**SUBUNIT OF 2-OXOGLUTARATE OXIDOREDUCTASE (oorD), Helicobacter pylori [Q9ZLP2]**

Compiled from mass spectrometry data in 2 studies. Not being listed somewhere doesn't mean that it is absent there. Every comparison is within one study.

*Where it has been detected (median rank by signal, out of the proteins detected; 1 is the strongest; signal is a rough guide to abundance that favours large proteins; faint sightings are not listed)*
cultured cells — #340 of 1900 (2 studies, 200 to 490)

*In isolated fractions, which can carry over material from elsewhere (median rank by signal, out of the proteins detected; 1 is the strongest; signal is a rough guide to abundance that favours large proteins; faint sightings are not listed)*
cultured cells, shaving supernatant — #120 of 800 (1 study)

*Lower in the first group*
trypsin shaving vs no trypsin, 10 min, unfixed cells [shaving supernatant of live Helicobacter pylori strain J99 cells]: 2x (n=4)
trypsin shaving vs no trypsin, 20 min, unfixed cells [shaving supernatant of live Helicobacter pylori strain J99 cells]: 1.6x (n=4)
trypsin shaving vs no trypsin, 30 min, unfixed cells [shaving supernatant of live Helicobacter pylori strain J99 cells]: 2.4x (n=4)